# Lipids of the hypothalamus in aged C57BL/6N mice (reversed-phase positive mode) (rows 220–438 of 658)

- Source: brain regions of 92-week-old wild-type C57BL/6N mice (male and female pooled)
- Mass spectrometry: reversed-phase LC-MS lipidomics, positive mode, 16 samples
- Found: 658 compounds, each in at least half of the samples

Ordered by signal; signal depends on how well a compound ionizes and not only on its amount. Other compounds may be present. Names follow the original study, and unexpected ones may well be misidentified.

| rank | name |
| --- | --- |
| 220 | PC 23:0_18:1 |
| 221 | PS 40:1 |
| 222 | HexCer 18:1;O2/22:1 |
| 223 | PE P-38:5 or PE O-38:6 |
| 224 | PE 16:0_20:3 |
| 225 | PC 35:0 |
| 226 | PC 22:1_20:4 |
| 227 | PE 16:1_20:4 |
| 228 | PC 18:0_24:6 |
| 229 | CAR 20:4 |
| 230 | PE P-36:2 or PE O-36:3 |
| 231 | HexCer 18:2;O2/20:0 |
| 232 | PC 42:6 |
| 233 | SHexCer 18:1;O2/23:0 |
| 234 | HexCer 16:2;O2/24:0 |
| 235 | HexCer 37:0;O3 |
| 236 | HexCer d42:3 |
| 237 | DG 18:1_20:1 |
| 238 | Cer 42:1;O2 |
| 239 | LPE O-18:2 |
| 240 | SHexCer 18:1;O2/22:0 |
| 241 | PC O-30:0 |
| 242 | PC 24:1_20:4 |
| 243 | PE P-38:0 or PE O-38:1 |
| 244 | LPE 16:0 |
| 245 | PC 38:4 |
| 246 | HexCer d43:3 |
| 247 | PC 42:5 |
| 248 | TG 16:0_18:1_22:6 |
| 249 | SHexCer 18:1;O2/25:1 |
| 250 | PE 16:0_22:5 |
| 251 | HexCer 18:1;O2/24:0 |
| 252 | PS 38:2 |
| 253 | PC 40:7 |
| 254 | PC 36:2 |
| 255 | PE P-40:1 or PE O-40:2 |
| 256 | PE O-18:2_20:4 or PE P-18:1_20:4 |
| 257 | SM 18:2;O2/20:0 |
| 258 | PE P-16:0_16:1 |
| 259 | Cer 34:1;O2 |
| 260 | DG 18:0_18:2 |
| 261 | PE P-37:1 or PE O-37:2 |
| 262 | SM 39:1;O2 |
| 263 | PC 16:0_18:3 |
| 264 | PC O-40:7 or PC P-40:6 |
| 265 | PG 18:2_18:2 |
| 266 | PE O-33:1 or PE P-33:0 |
| 267 | TG 16:0_16:0_22:6 |
| 268 | PE O-40:9 |
| 269 | SM 42:0;O3 |
| 270 | Cer 18:2;O2/24:1 |
| 271 | PE P-40:3 or PE O-40:4 |
| 272 | PC O-38:2 or PC P-38:1 |
| 273 | TG 18:0_18:1_18:1 |
| 274 | HexCer 18:0;O2/24:2 |
| 275 | PC O-38:4 or PC P-38:3 |
| 276 | HexCer 18:0;O2/22:0 |
| 277 | PE 21:1 |
| 278 | PC 38:5 |
| 279 | Cer 18:0;O2/18:0 |
| 280 | PE O-40:8 |
| 281 | PS 44:12 |
| 282 | PE 17:0_20:4 |
| 283 | PE 40:6 |
| 284 | DG 16:0_22:4 |
| 285 | PC 22:0_18:2 |
| 286 | TG 56:7 |
| 287 | PE 41:6 |
| 288 | PE 40:7 |
| 289 | PC 33:1 |
| 290 | PC 39:2 |
| 291 | LPC 22:6 |
| 292 | HexCer 18:1;O2/16:0 |
| 293 | PC 42:9 |
| 294 | SM 42:1;O3 |
| 295 | SM 40:0;O2 |
| 296 | PE O-22:4 or PE P-22:3 |
| 297 | PG 16:0_16:0 |
| 298 | Hex2Cer 18:1;O2/18:0 |
| 299 | SHexCer 18:1;O2/22:1 |
| 300 | Cer 40:1;O2 |
| 301 | TG 16:0_18:0_22:6 |
| 302 | PE 17:0_18:1 |
| 303 | SM 36:2;O3 |
| 304 | PC 58:6 |
| 305 | Cer 18:2;O2/21:0 |
| 306 | PC P-40:7 or PC O-40:8 |
| 307 | HexCer 18:2;O2/18:0 |
| 308 | Cer 18:1;O2/21:0 |
| 309 | PS 42:2 |
| 310 | PE P-18:0_24:5 or PE O-18:1_24:5 |
| 311 | PC 18:2_18:2 |
| 312 | TG 16:0_18:0_20:1 |
| 313 | TG 16:0_18:0_20:0 |
| 314 | PS 40:7 |
| 315 | PC 41:6 |
| 316 | PE 18:1_22:1 |
| 317 | PC 40:3 |
| 318 | PE 18:0_24:4 |
| 319 | PC 22:0_20:4 |
| 320 | PC O-38:5 or PC P-38:4 |
| 321 | PE P-39:2 or PE O-39:3 |
| 322 | SM 18:2;O2/16:0 |
| 323 | HexCer 18:1;O2/26:1 |
| 324 | PE 40:3 |
| 325 | PC 16:0_22:0 |
| 326 | PE 44:11 |
| 327 | DG 20:1_20:4 |
| 328 | PI-Cer d38:4;O |
| 329 | HexCer 18:0;O2/24:0 |
| 330 | PS 42:1 |
| 331 | Sphinganine |
| 332 | PC 43:5 |
| 333 | PE 42:9 |
| 334 | PE 16:1_22:6 |
| 335 | TG 16:0_16:1_18:1 |
| 336 | TG 14:0_16:0_18:1 |
| 337 | PC 39:5 |
| 338 | LPE O-16:1 or LPE P-16:0 |
| 339 | TG 16:0_18:1_20:4 |
| 340 | PE P-18:1_24:1 or PE O-18:2_24:1 |
| 341 | SHexCer 18:1;O2/20:0;O |
| 342 | PC 35:2 |
| 343 | PC 14:0_14:0 |
| 344 | PC 22:1_18:2 |
| 345 | DG 16:0_18:2 |
| 346 | PC 32:2 |
| 347 | DG 22:0_18:1 |
| 348 | PC 36:0 |
| 349 | TG 18:0_18:1_18:2 |
| 350 | PC 14:0_16:1 |
| 351 | DG 16:0_20:3 |
| 352 | PS 42:10 |
| 353 | PC 44:7 |
| 354 | PC 14:0_20:4 |
| 355 | SM 41:2;O2 |
| 356 | DG 18:1_22:1 |
| 357 | TG O-56:13 |
| 358 | PE O-35:2 or PE P-35:1 |
| 359 | LPC 15:0 |
| 360 | Sphingosine 20:1 |
| 361 | TG 16:0_22:6_22:6 |
| 362 | PE 42:5 |
| 363 | Cer 37:1;O2 |
| 364 | SM 32:1;O2 |
| 365 | DG 18:1_18:2 |
| 366 | PC O-42:4 or PC P-42:3 |
| 367 | DG 18:1_24:1 |
| 368 | PS 41:1 |
| 369 | SHexCer 18:1;O2/22:1;O |
| 370 | HexCer 19:2;O2/24:0 |
| 371 | TG 16:0_18:1_18:2 |
| 372 | PC 34:3 |
| 373 | TG 16:0_18:0_20:4 |
| 374 | PE 37:1 |
| 375 | PI 40:4 |
| 376 | SHexCer 18:1;O2/18:0;O |
| 377 | PC 60:6 |
| 378 | PE P-39:1 or PE O-39:2 |
| 379 | PC 24:0_20:4 |
| 380 | HexCer 18:0;O2/23:0 |
| 381 | HexCer 18:1;O2/19:0 |
| 382 | PC 16:0_24:0 |
| 383 | PE 36:5 |
| 384 | PC 43:2 |
| 385 | SM 36:3;O2 |
| 386 | LPC 18:2 |
| 387 | PC 39:4 |
| 388 | DG 24:0_18:1 |
| 389 | SM 44:2;O2 |
| 390 | PE O-34:0 |
| 391 | CAR 20:1 |
| 392 | PC 32:3 |
| 393 | TG 18:0_18:1_22:6 |
| 394 | PC 14:0_22:6 |
| 395 | SHexCer 18:1;O2/23:1 |
| 396 | CAR 16:1 |
| 397 | TG 16:0_22:4_22:6 |
| 398 | SM 34:1;O3 |
| 399 | PC 32:0 |
| 400 | HexCer 18:0;O2/18:0 |
| 401 | HexCer 18:0;O2/22:1 |
| 402 | PC 44:2 |
| 403 | DG 18:1_22:4 |
| 404 | TG 16:0_16:0_20:4 |
| 405 | PE 22:0_18:1 |
| 406 | TG 18:0_18:1_20:4 |
| 407 | PC P-34:2 or PC O-34:3 |
| 408 | PC 54:5 |
| 409 | PC 41:7 |
| 410 | TG 56:5 |
| 411 | PE O-36:4 or PE P-36:3 |
| 412 | PC 37:5 |
| 413 | PC 42:4 |
| 414 | PC 52:4 |
| 415 | SHexCer 18:0;O2/24:1 |
| 416 | DG 32:1 |
| 417 | BMP 18:1_22:6 |
| 418 | CE 22:6 |
| 419 | LPC 20:0 |
| 420 | DG 17:0_20:4 |
| 421 | LPC 16:1 |
| 422 | SHexCer d36:2 |
| 423 | SM 33:1;O2 |
| 424 | TG 16:0_20:4_22:6 |
| 425 | PC 24:1_18:2 |
| 426 | TG 15:0_18:2_18:2 |
| 427 | PI 37:4 |
| 428 | PC 37:6 |
| 429 | PC 56:6 |
| 430 | HexCer 18:0;O2/20:0 |
| 431 | PG 38:6 |
| 432 | TG 16:0_18:1_22:0 |
| 433 | PE 36:0 |
| 434 | PC 43:1 |
| 435 | PE 38:7 |
| 436 | SM 18:0;O2/23:0 |
| 437 | PS 36:3 |
| 438 | TG 56:0 |